Title: CG5168, CG5168, isoform A in Drosophila melanogaster

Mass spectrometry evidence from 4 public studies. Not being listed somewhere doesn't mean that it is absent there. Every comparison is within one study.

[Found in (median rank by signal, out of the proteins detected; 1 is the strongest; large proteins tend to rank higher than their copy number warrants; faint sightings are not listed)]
S2R+ cells — rank 820 of 4200 (1 study)
midgut — rank 760 of 1400 (1 study)
whole body — rank 1800 of 3100 (1 study)

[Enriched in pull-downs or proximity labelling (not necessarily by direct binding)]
cytosolic V5-TurboID vs lacZ without TurboID, in NeutrAvidin pull-downs of biotinylated proteins from fat body of Drosophila melanogaster larvae 6 h after wing imaginal disc ablation: quantified only in cytosolic V5-TurboID (n=3)
cytosolic V5-TurboID vs lacZ without TurboID, in NeutrAvidin pull-downs of biotinylated proteins from fat body of Drosophila melanogaster larvae 0 h after wing imaginal disc ablation: 3.7× (n=3)